Title: RAB7A (Ras-related protein Rab-7a) in Macaca mulatta [G7N7V5]

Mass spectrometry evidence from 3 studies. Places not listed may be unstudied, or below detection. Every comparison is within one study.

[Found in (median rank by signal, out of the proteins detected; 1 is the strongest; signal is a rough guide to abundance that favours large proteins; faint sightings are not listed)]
* pituitary gland: #320 of 7200 (1 study)
* thymus: #380 of 6800 (1 study)
* adrenal gland: #400 of 7100 (1 study)
* frontal pole: #410 of 6000 (1 study)
* spleen: #440 of 6400 (1 study)
* lung: #480 of 6200 (1 study)
* superior temporal gyrus: #470 of 6000 (1 study)
* supramarginal gyrus: #480 of 6200 (1 study)
* ileocecum: #440 of 5300 (1 study)
* thyroid gland: #450 of 5000 (1 study)
* stomach: #510 of 6600 (1 study)
* hypothalamus: #490 of 6100 (1 study)
* cecum: #520 of 6500 (1 study)
* hippocampus: #490 of 5800 (1 study)
* duodenum: #500 of 5900 (1 study)
* skin of back: #510 of 5300 (1 study)
* uterus: #490 of 4800 (1 study)
* ovary: #480 of 4400 (1 study)
* aortic arch: #510 of 4800 (1 study)
* femoral artery: #440 of 3500 (1 study)
* carotid artery: #510 of 4500 (1 study)
* pancreas: #570 of 5300 (1 study)
* fallopian tube: #650 of 6400 (1 study)
* kidney: #740 of 5900 (1 study)
* facial skin: #580 of 3400 (1 study)
* entorhinal cortex: #370 of 1300 (1 study)
* femoral vein: #590 of 3300 (1 study)
* liver: #720 of 4900 (1 study)
* primary visual cortex: #440 of 1200 (1 study)
* dorsolateral prefrontal cortex: #440 of 1100 (1 study)
* heart: #880 of 3300 (1 study)
* skeletal muscle: #920 of 2000 (1 study)
* seminal plasma: #1100 of 1600 (1 study)